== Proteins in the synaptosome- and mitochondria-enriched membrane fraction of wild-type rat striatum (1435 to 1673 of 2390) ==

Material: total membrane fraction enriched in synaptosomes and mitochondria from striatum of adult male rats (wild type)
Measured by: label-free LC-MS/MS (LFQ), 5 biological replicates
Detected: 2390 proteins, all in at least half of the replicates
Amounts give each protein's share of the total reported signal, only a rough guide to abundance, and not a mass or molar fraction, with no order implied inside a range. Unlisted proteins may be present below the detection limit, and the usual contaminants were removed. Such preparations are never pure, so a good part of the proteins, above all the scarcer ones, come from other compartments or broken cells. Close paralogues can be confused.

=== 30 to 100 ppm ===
Abhd12 (Lysophosphatidylserine lipase ABHD12) [Q6AYT7]
Adap1 (ArfGAP with dual PH domains 1) [O88768]
Adgrl3 (Adhesion G protein-coupled receptor L3) [Q9Z173]
Adk (Adenosine kinase) [Q64640]
Adss (Adenylosuccinate synthetase isozyme 2) [D4AEP0]
Aifm3 (Apoptosis-inducing factor 3) [D3ZF03]
Akr7a2 (Aflatoxin B1 aldehyde reductase member 2) [Q8CG45]
Aldh1l1 (Cytosolic 10-formyltetrahydrofolate dehydrogenase) [P28037]
Apba1 (Amyloid-beta A4 precursor protein-binding family A member 1) [O35430]
App (Amyloid-beta precursor protein) [P08592]
Arhgap32 (Rho GTPase activating protein 32) [F1MAK3]
Arl6ip5 (PRA1 family protein 3) [Q9ES40]
Armcx3 (Armadillo repeat-containing X-linked protein 3) [Q5XID7]
Arrb1 (Beta-arrestin-1) [P29066]
Bcs1l [Q5XIM0]
Blmh (Bleomycin hydrolase) [P70645]
Brk1 (Protein BRICK1) [D3ZUP5]
Cab39 (Calcium binding protein 39) [A0A0G2JZH0]
Cacng8 (Voltage-dependent calcium channel gamma-8 subunit) [Q8VHW5]
Camkk1 (Calcium/calmodulin-dependent protein kinase kinase 1) [P97756]
Capns1 (Calpain small subunit 1) [Q64537]
Celf2 (CUGBP Elav-like family member 2) [Q792H5]
Cep170b (Centrosomal protein 170B) [D4A1G8]
Cmpk2 (UMP-CMP kinase 2, mitochondrial) [D3ZC63]
Commd7 (COMM domain containing 7) [Q499V0]
Cops6 (COP9 signalosome complex subunit 6) [D3ZI16]
Cp (Ceruloplasmin) [P13635]
Cpq (Carboxypeptidase Q) [Q6IRK9]
Ctnnd1 (Catenin delta 1) [D3ZZZ9]
Cul5 (Cullin-5) [Q9JJ31]
Dgkh (Diacylglycerol kinase) [D3ZSZ6]
Dnaja1 (DnaJ homolog subfamily A member 1) [P63036]
Dnajb4 (DnaJ heat shock protein family (Hsp40) member B4) [Q5XIP0]
Ech1 (Delta(3,5)-Delta(2,4)-dienoyl-CoA isomerase, mitochondrial) [Q62651]
Eif4b (Eukaryotic translation initiation factor 4B) [Q5RKG9]
Enoph1 (Enolase-phosphatase E1) [Q5PPH0]
Fam120a (Family with sequence similarity 120 member A) [D4AB03]
Fdxr (NADPH:adrenodoxin oxidoreductase, mitochondrial) [P56522]
Fech (Ferrochelatase) [D3ZBM3]
Fkbp4 (Peptidyl-prolyl cis-trans isomerase FKBP4) [Q9QVC8]
Fundc2 (FUN14 domain-containing protein 2) [D3ZAQ0]
Gaa (Lysosomal alpha-glucosidase) [Q6P7A9]
Gabra2 (Gamma-aminobutyric acid receptor subunit alpha-2) [P23576]
Gmpr (GMP reductase) [F1LRV6]
Gng13 (G protein subunit gamma 13) [G3V8Y0]
Gsta4 (Glutathione S-transferase alpha-4) [P14942]
Gstt3 [D3Z8I7]
Gucy1a1 (Guanylate cyclase soluble subunit alpha-1) [P19686]
Hdhd2 (Haloacid dehalogenase-like hydrolase domain-containing protein 2) [Q6AYR6]
Hip1r (Huntingtin interacting protein 1 related) [F1LML7]
Hnrnpd (Heterogeneous nuclear ribonucleoprotein D0) [Q9JJ54]
Irgq [A0A0G2K1U9]
Ist1 (IST1 homolog) [Q568Z6]
Itih3 (Inter-alpha-trypsin inhibitor heavy chain H3) [Q63416]
Kbtbd11 (Kelch repeat and BTB domain containing 11) [D4A5J1]
Lnpk (Endoplasmic reticulum junction formation protein lunapark) [A0JN29]
Lxn (Latexin) [Q64361]
Map1s (Microtubule-associated protein 1S) [P0C5W1]
Marchf5 (E3 ubiquitin-protein ligase MARCHF5) [B0BNF6]
Mark1 (Serine/threonine-protein kinase MARK1) [O08678]
Mars1 (Methionine--tRNA ligase, cytoplasmic) [D3Z941]
Mblac2 (Acyl-coenzyme A thioesterase MBLAC2) [D4A249]
Mlec (Malectin) [Q5FVQ4]
Mtarc2 (Mitochondrial amidoxime reducing component 2) [O88994]
Mtfr1l (Mitochondrial fission regulator 1-like) [Q5XII9]
Naca (Naca protein) [B2RYX0]
Nadk2 (NAD kinase 2, mitochondrial) [Q1HCL7]
Ndufv3 (NADH:ubiquinone oxidoreductase subunit V3) [G3V644]
Nebl (Nebulette) [A0A0G2JWS2]
Nfs1 (Cysteine desulfurase) [Q99P39]
Nudt3 (Diphosphoinositol polyphosphate phosphohydrolase 1) [Q566C7]
Osbp (Oxysterol-binding protein) [D4A9D8]
Pdk1 ([Pyruvate dehydrogenase (acetyl-transferring)] kinase isozyme 1, mitochondrial) [Q63065]
Pepd (Xaa-Pro dipeptidase) [Q5I0D7]
Pgm3 (Phosphoacetylglucosamine mutase) [B2RYN0]
Pmpcb (Mitochondrial-processing peptidase subunit beta) [Q03346]
Ptges2 (Prostaglandin E synthase 2) [D4AE56]
Ptgr2 (Prostaglandin reductase 2) [Q5BK81]
Ptpra (Receptor-type tyrosine-protein phosphatase) [Q66HJ7]
Rab3gap1 (Rab3 GTPase-activating protein catalytic subunit) [F1LP59]
Rab4b (Ras-related protein Rab-4B) [P51146]
Rap1gap2 (RAP1 GTPase activating protein 2) [A0A0G2K0S7]
Rapgef4 [F1LQ26]
Rdh14 (Retinol dehydrogenase 14) [D3ZUY0]
Rdx (Radixin) [E9PT65]
Rgs7bp (Regulator of G-protein signaling 7-binding protein) [Q5FVH8]
Rpl26 (Large ribosomal subunit protein uL24) [P12749]
Rpl29 (Large ribosomal subunit protein eL29) [P25886]
Rpl3 (Large ribosomal subunit protein uL3) [P21531]
Rps19 (Small ribosomal subunit protein eS19) [P17074]
Rps27 (Small ribosomal subunit protein eS27) [Q71TY3]
Rps6 (Small ribosomal subunit protein eS6) [P62755]
Rps7 (Small ribosomal subunit protein eS7) [P62083]
Ryr2 (Ryanodine receptor 2) [B0LPN4]
Sdcbp (Syntenin-1) [Q9JI92]
Sec31a (Protein transport protein Sec31A) [Q9Z2Q1]
Sh3bgrl (SH3 domain-binding glutamic acid-rich-like protein) [B5DFD8]
Sh3bgrl2 (SH3 domain-binding glutamic acid-rich-like protein) [A0A0G2K8I0]
Shisa7 (Shisa family member 7) [D3ZPJ0]
Sik3 (Serine/threonine-protein kinase SIK3) [M0RD40]
Skic2 (SKI2 subunit of superkiller complex) [A0A0G2QC02]
Slc15a2 (Solute carrier family 15 member 2) [Q63424]
Slc25a51 (Mitochondrial nicotinamide adenine dinucleotide transporter SLC25A51) [Q52KK3]
Slc38a3 (Sodium-coupled neutral amino acid transporter 3) [Q9JHZ9]
Slc7a5 (Large neutral amino acids transporter small subunit 1) [Q63016]
Sord (Sorbitol dehydrogenase) [P27867]
Suclg2 (Succinyl-CoA ligase subunit beta) [F1LPV8]
Synj2bp (Synaptojanin-2-binding protein) [Q9WVJ4]
Sypl1 [Q66H18]
Tfam (Transcription factor A, mitochondrial) [Q91ZW1]
Tfg (TRK-fused gene protein) [Q4R1A4]
Tjp1 (Tight junction protein ZO-1) [A0A0G2K2P5]
Tmem263 (RGD1563325 protein) [B2RZ08]
Tmt1a (Thiol methyltransferase 1A) [Q3KRE2]
Tomm34 (Mitochondrial import receptor subunit TOM34) [Q3KRD5]
Tpm4 (Tropomyosin alpha-4 chain) [P09495]
Trim3 (Tripartite motif-containing protein 3) [O70277]
Ube2o (Ubiquitin-conjugating enzyme E2O) [F1M403]
Uchl3 (Ubiquitin carboxyl-terminal hydrolase isozyme L3) [Q91Y78]
Usp14 (Ubiquitin carboxyl-terminal hydrolase) [A0A0G2JVV5]
Vps26a (Vacuolar protein sorting-associated protein 26A) [Q6AY86]
Wasf3 (Wiskott-Aldrich syndrome protein family member) [M0R7F3]
Wdr13 (WD repeat domain 13) [G3V6Q3]
Yars1 (Tyrosine--tRNA ligase, cytoplasmic) [Q4KM49]

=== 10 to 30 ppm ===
A0A0G2JTW1
Abcd3 (ATP-binding cassette sub-family D member 3) [P16970]
Ablim2 (Actin-binding LIM protein 2) [Q6KC51]
Ace (Angiotensin-converting enzyme) [P47820]
Adprs (ADP-ribosylhydrolase ARH3) [B0K017]
Agpat3 (1-acylglycerol-3-phosphate O-acyltransferase 3) [G3V648]
Ak3 (GTP:AMP phosphotransferase AK3, mitochondrial) [P29411]
Apool (MICOS complex subunit) [Q5U1W6]
Appl1 (Adaptor protein, phosphotyrosine interacting with PH domain and leucine zipper 1) [D3ZWA8]
Arhgap44 (Rho GTPase-activating protein 44) [F1LQX4]
Arhgef7 (Rho guanine nucleotide exchange factor 7) [O55043]
Atp9a (Phospholipid-transporting ATPase) [M0R6E0]
Basp1 (Brain acid soluble protein 1) [Q05175]
Bcl2l13 (Bcl2-like 13) [D3ZT71]
Bphl (Biphenyl hydrolase-like (Serine hydrolase)) [Q3B8N9]
Calcoco1 (Calcium-binding and coiled-coil domain-containing protein 1) [Q66HR5]
Ccdc51 (Mitochondrial potassium channel) [Q5PPN7]
Cdc42bpb (Serine/threonine-protein kinase MRCK beta) [Q7TT49]
Chp1 (Calcineurin B homologous protein 1) [P61023]
Clint1 (Enthoprotin) [Q6DGF2]
Cntfr (Ciliary neurotrophic factor receptor subunit alpha) [Q08406]
Cops7a (COP9 signalosome subunit 7A) [G3V8Z9]
Coq3 (Ubiquinone biosynthesis O-methyltransferase, mitochondrial) [Q63159]
Coq9 (Ubiquinone biosynthesis protein COQ9, mitochondrial) [Q68FT1]
Coro7 (Coronin-7) [O35828]
Cpne6 (Copine-6) [D4ACG7]
Cpne7 (Copine-7) [H1UBN0]
Dag1 (Dystroglycan 1) [F1M8K0]
Dhrs7b (Dehydrogenase/reductase SDR family member 7B) [Q5RJY4]
Dnaja4 (DnaJ (Hsp40) homolog, subfamily A, member 4) [Q4QR73]
Echdc1 (Ethylmalonyl-CoA decarboxylase) [Q6AYG5]
Eif2s1 (Eukaryotic translation initiation factor 2 subunit 1) [P68101]
Eif2s3 (Eukaryotic translation initiation factor 2 subunit 3, X-linked) [P81795]
Entpd2 (Ectonucleoside triphosphate diphosphohydrolase 2) [O35795]
Eps15 (Epidermal growth factor receptor pathway substrate 15) [E9PSY8]
Erlin2 (Erlin-2) [B5DEH2]
Erp44 [Q5VLR5]
Esyt2 (Extended synaptotagmin-2) [D3ZJ32]
Faf2 (FAS-associated factor 2) [Q5BK32]
Fam210a (Protein FAM210A) [Q5XIJ4]
Gabarapl2 (Gamma-aminobutyric acid receptor-associated protein-like 2) [P60522]
Gak (Cyclin-G-associated kinase) [P97874]
Glg1 (Golgi apparatus protein 1) [Q62638]
Gnl1 (Guanine nucleotide-binding protein-like 1) [Q6MG06]
Grhpr (Glyoxylate reductase/hydroxypyruvate reductase) [B0BN46]
Hars1 (Histidine--tRNA ligase, cytoplasmic) [Q4QQV4]
Hcn2 (Potassium/sodium hyperpolarization-activated cyclic nucleotide-gated channel 2) [Q9JKA9]
Hnrnpm (Heterogeneous nuclear ribonucleoprotein M) [Q62826]
Hsdl2 (Hydroxysteroid dehydrogenase-like protein 2) [Q4V8F9]
Iah1 (Isoamyl acetate-hydrolyzing esterase 1 homolog) [Q711G3]
Iars1 (Isoleucine--tRNA ligase, cytoplasmic) [F1LS86]
Ipo7 (Importin 7) [D4AE96]
Lcp1 (Lymphocyte cytosolic protein 1) [Q5XI38]
Mboat7 (Leukocyte receptor cluster member 4) [G3V7N6]
Mdp1 (Magnesium-dependent phosphatase 1) [D4A4U3]
Me1 (NADP-dependent malic enzyme) [P13697]
Mtx3 [D3ZNK1]
Myh14 (Myosin heavy chain 14) [F1LNF0]
Ncl (Nucleolin) [P13383]
Nit1 (Deaminated glutathione amidase) [Q7TQ94]
Nptx1 (Neuronal pentraxin-1) [P47971]
Nucb1 (Nucleobindin-1) [Q63083]
Osbpl1a (Oxysterol-binding protein-related protein 1) [Q8K4M9]
Osbpl8 (Oxysterol-binding protein) [A0A0G2JXN8]
Oxsm (3-oxoacyl-[acyl-carrier-protein] synthase, mitochondrial) [G3V6R7]
Padi2 (Protein-arginine deiminase type-2) [P20717]
Pdlim5 (PDZ and LIM domain protein 5) [Q62920]
Pfdn2 (Prefoldin subunit 2) [B0BN18]
Pip4k2a (Phosphatidylinositol 5-phosphate 4-kinase type-2 alpha) [Q9R0I8]
Pithd1 [D4ABS5]
Ppm1a (Protein phosphatase 1A) [P20650]
Ppme1 (Protein phosphatase methylesterase 1) [Q4FZT2]
Prmt1 (Protein arginine N-methyltransferase 1) [Q63009]
Prmt5 (Protein arginine N-methyltransferase 5) [D4A0E8]
Ptgr3 (15-oxoprostaglandin 13-reductase) [D4A264]
Pycr3 (Pyrroline-5-carboxylate reductase 3) [Q5PQJ6]
Rab11fip5 (Rab11 family-interacting protein 5) [A0A0G2K4A0]
Rab8a (Ras-related protein Rab-8A) [P35280]
Rars1 (Arginine--tRNA ligase, cytoplasmic) [P40329]
Rftn2 (Raftlin family member 2) [D3ZII1]
Rheb (GTP-binding protein Rheb) [Q62639]
Rimbp2 (RIMS-binding protein 2) [Q9JIR1]
Rps6ka2 (Ribosomal protein S6 kinase) [F1M7N7]
Rtn4ip1 [B2GUZ6]
S100a1 (Protein S100-A1) [P35467]
S100a16 [B0BMX3]
Sh3bgrl3 (SH3 domain-binding glutamic acid-rich-like protein 3) [B2RZ27]
Slc30a1 (Proton-coupled zinc antiporter SLC30A1) [Q62720]
Slc4a10 (Sodium-driven chloride bicarbonate exchanger) [Q80ZA5]
Snx2 (Sorting nexin-2) [B2RYP4]
Snx5 (Sorting nexin-5) [B1H267]
Spata2L (Spermatogenesis associated 2-like) [D4A9H7]
Spr (Sepiapterin reductase) [P18297]
Stam (Signal transducing adaptor molecule) [B5DF55]
Stub1 (E3 ubiquitin-protein ligase CHIP) [A6HD62]
Svop (Synaptic vesicle 2-related protein) [Q9Z2I7]
Tars1 (Threonine--tRNA ligase 1, cytoplasmic) [Q5XHY5]
Tbc1d24 (TBC1 domain family member 24) [D4A3Z3]
Tiprl (TIP41-like protein) [A2VCX1]
Tm9sf2 (Transmembrane 9 superfamily member 2) [Q66HG5]
Tmed7 (Transmembrane emp24 domain-containing protein 7) [D3ZTX0]
Tmem33 (Transmembrane protein 33) [Q9Z142]
Tmod1 (Tropomodulin-1) [P70567]
Tnc (Tenascin) [A0A0G2K1L0]
Tsfm (Elongation factor Ts, mitochondrial) [Q9QYU2]
Tsn (Translin) [Q71SY3]
Vamp7 (Vesicle-associated membrane protein 7) [Q9JHW5]
Vgf (Neurosecretory protein VGF) [P20156]
Vps4a (Vacuolar protein sorting-associated protein 4A) [Q793F9]
Vps51 (Vacuolar protein sorting-associated protein 51 homolog) [F1M4I4]
Vps52 (Vacuolar protein sorting-associated protein 52 homolog) [O55166]
Vti1b (Vesicle transport through interaction with t-SNAREs homolog 1B) [P58200]
Wdfy1 (WD repeat and FYVE domain-containing protein 1) [A0A0G2K3L8]
Xpo1 (Exportin-1) [Q80U96]
Zwint (Outer kinetochore KNL1 complex subunit ZWINT) [Q8VIL3]